Homo sapiens CABLES2, CDK5 and ABL1 enzyme substrate 2

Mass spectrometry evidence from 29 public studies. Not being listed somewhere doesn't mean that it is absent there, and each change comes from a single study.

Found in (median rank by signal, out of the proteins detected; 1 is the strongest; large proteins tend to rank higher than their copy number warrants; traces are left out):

- iPSC-derived neurons  #4100 of 8100 (3 studies, 4000 to 5500)
- cerebral organoids  #5000 of 7700 (2 studies, 4900 to 5100)
- prefrontal cortex  #5600 of 8500 (1 study)
- COR-L24 cells  #5700 of 8500 (1 study)
- Jurkat cells  #5700 of 8300 (2 studies, 5100 to 6400)

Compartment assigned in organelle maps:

- plasma membrane  HEK293 cells, iNeurons

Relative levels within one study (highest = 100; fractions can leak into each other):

- HCC1187 cells 100, MCF7 cells 86, HCC70 cells 68, LCC2 cells 60, down to BT-549 cells 46
- REH cells cell surface 100, SEM cells cell surface 91, SUP-B15 cells cell surface 86, TOM-1 cells cell surface 46, down to BV-173 cells cell surface 20

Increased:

- 10-week cortical organoids differentiated from human induced pluripotent stem cells vs human induced pluripotent stem cells (UCLiOO017-A-1 line) | cortical organoids (IDMA medium) vs undifferentiated iPSCs | quantified only in IDMA organoid (n=3)
- 10-week cortical organoids differentiated from human induced pluripotent stem cells vs human induced pluripotent stem cells (UCLiOO017-A-1 line) | cortical organoids (BrainPhys medium) vs undifferentiated iPSCs | quantified only in BrainPhys organoid (n=3)
- human neural stem cells differentiated in culture for 14 days vs human neural stem cells in culture | 14 days of differentiation (PBS) vs undifferentiated | 2-fold (n=3)
- human iPSC-derived cells carrying doxycycline-inducible NGN2, cultured feeder-free | day 7 of neuronal induction vs undifferentiated iPSCs | 2.7-fold (n=3)
- human iPSC-derived cells carrying doxycycline-inducible NGN2, cultured feeder-free | day 14 of neuronal induction vs undifferentiated iPSCs | 3.9-fold (n=3)
- human induced pluripotent stem cells differentiated into keratinocytes in culture | day 17 of differentiation vs day 0 | quantified only in Day 17 (n=5)
- human KOLF2.1J iPSCs differentiated into neurons in culture | day 3 of neuronal differentiation vs undifferentiated iPSCs | 1.7-fold (n=5)
- human KOLF2.1J iPSCs differentiated into neurons in culture | day 7 of neuronal differentiation vs undifferentiated iPSCs | 2.3-fold (n=5)
- human KOLF2.1J iPSCs differentiated into neurons in culture | day 10 of neuronal differentiation vs undifferentiated iPSCs | 3.1-fold (n=5)
- human KOLF2.1J iPSCs differentiated into neurons in culture | day 14 of neuronal differentiation vs undifferentiated iPSCs | 3.7-fold (n=5); this study has 2 more such comparisons
- human NGN3-inducible iPSC-derived neurons (NGN3m line) differentiated in culture | day 5 vs day 0 of doxycycline-induced NGN3 differentiation | quantified only in Day 5 (n=3)
- PMA-differentiated human THP-1 macrophages | MVA infection (12 h) vs mock-infected (12 h) | 1.4-fold (n=2)
- PMA-differentiated human THP-1 macrophages | MVA infection with cytosine arabinoside (12 h) vs mock-infected (12 h) | 1.4-fold (n=2)

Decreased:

- human HCT116 cells with auxin-inducible degron-tagged UPF1 | auxin-induced UPF1 depletion (24 h) vs DMSO | 1.7-fold (n=4)
- NP-40-insoluble fraction of human IMR90 lung fibroblasts | replicative senescent vs proliferative, both ATP-supplemented | 1.6-fold (n=4)
- proliferative early-passage human IMR90 lung fibroblasts | serum starvation (0.01% FBS, 1 day) vs complete medium | 1.9-fold (n=3)
- human MDA-MB-231 breast cancer cells | palbociclib (7 days) vs DMSO, in serum-containing medium | 2.5-fold (n=2)
- human MDA-MB-231 breast cancer cells | palbociclib (7 days) vs DMSO, serum-free medium for the last 24 h | 2-fold (n=3)
- human OCI-Ly18 diffuse large B cell lymphoma cells | EZH2 inhibitor vs DMSO | 1.9-fold (n=4)

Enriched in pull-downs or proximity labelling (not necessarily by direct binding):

- streptavidin pull-downs from human HEK293 T-REx cells expressing BirA*-FLAG fusions, induced with tetracycline and treated with biotin | EPHA2-BirA*-FLAG BioID vs YFP-BirA*-FLAG control | quantified only in EPHA2 BioID (n=3)

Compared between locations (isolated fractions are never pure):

- extracellular vesicles from conditioned medium of human Jurkat cells | 100,000 g pellet vs 10,000 g pellet | 2.6-fold higher (n=3)

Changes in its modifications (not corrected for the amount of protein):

- S105 phosphorylation (Q9BTV7): human DLD-1 cells | 10% serum (10 min) vs untreated | 2.6-fold higher (n=4)
- S105 phosphorylation (Q9BTV7): human HaCaT cells | 10% serum (10 min) vs untreated | 3-fold higher (n=4)
- S105 phosphorylation (Q9BTV7): human HCT116 cells | Salmonella infection (30 min) vs uninfected | 1.8-fold higher (n=3)
- S105 phosphorylation (Q9BTV7): human ML-1 cells | 10% serum (10 min) vs untreated | 2.8-fold higher (n=4)
- S105 phosphorylation (Q9BTV7): human RPE-1 retinal pigment epithelial cells | DYRK1A(WT)-SFB overexpression vs parental | 2.8-fold lower (n=4)
- S105 phosphorylation (Q9BTV7): human RPE-1 retinal pigment epithelial cells | kinase-dead DYRK1A(K188R)-SFB vs wild-type DYRK1A-SFB overexpression | 3.3-fold higher (n=4)
- S126 phosphorylation (Q9BTV7): human SU-DHL-4 cells | additional 10% serum (10 min) vs untreated | 31-fold higher (n=4)
- S130 phosphorylation (Q9BTV7): human BT-474 cells | 10% serum (10 min) vs untreated | 4.5-fold lower (n=4)
- S130 phosphorylation (Q9BTV7): human cardiac myocytes (HCM) in culture | 10% serum (10 min) vs untreated | 7-fold lower (n=4)
- S130 phosphorylation (Q9BTV7): human DLD-1 cells | 10% serum (10 min) vs untreated | 4.3-fold lower (n=4)
- S130 phosphorylation (Q9BTV7): human HaCaT cells | 10% serum (10 min) vs untreated | 3.7-fold lower (n=4)
- S130 phosphorylation (Q9BTV7): human ML-1 cells | 10% serum (10 min) vs untreated | 6.3-fold lower (n=4)
- S130 phosphorylation (Q9BTV7): human RPE-1 retinal pigment epithelial cells | kinase-dead DYRK1A(K188R)-SFB vs wild-type DYRK1A-SFB overexpression | 1.8-fold higher (n=4)
- S152 phosphorylation (Q9BTV7): human pluripotent stem cells differentiating into cerebral organoids | 1 day vs 0 min of differentiation | 1.8-fold higher (n=4)
- S152 phosphorylation (Q9BTV7): human pluripotent stem cells differentiating into cerebral organoids | 4 days vs 0 min of differentiation | 3.8-fold higher (n=4)
- S152 phosphorylation (Q9BTV7): human pluripotent stem cells differentiating into cerebral organoids | 8 days vs 0 min of differentiation | 5-fold higher (n=4)
- S208 phosphorylation (Q9BTV7): human BL-2 Burkitt lymphoma cells | 30 min anti-IgM stimulation vs unstimulated, both with DMSO solvent | 3.9-fold higher (n=2)
- S269 phosphorylation (Q9BTV7): human ML-1 cells | 10% serum (10 min) vs untreated | 4.4-fold higher (n=4)